Title: ATP11A Phospholipid-transporting ATPase, Sus scrofa

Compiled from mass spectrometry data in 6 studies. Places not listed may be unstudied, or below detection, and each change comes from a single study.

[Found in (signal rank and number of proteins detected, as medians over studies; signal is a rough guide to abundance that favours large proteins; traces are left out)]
- anterior pituitary cells [no. 1800 of 6400 (1 study)]
- kidney [no. 1800 of 3300 (1 study)]
- proximal colon [no. 2300 of 3500 (1 study)]
- endometrium [no. 3000 of 5100 (1 study)]
- pituitary gland [no. 4100 of 6400 (1 study)]
- lung [no. 4100 of 6100 (1 study)]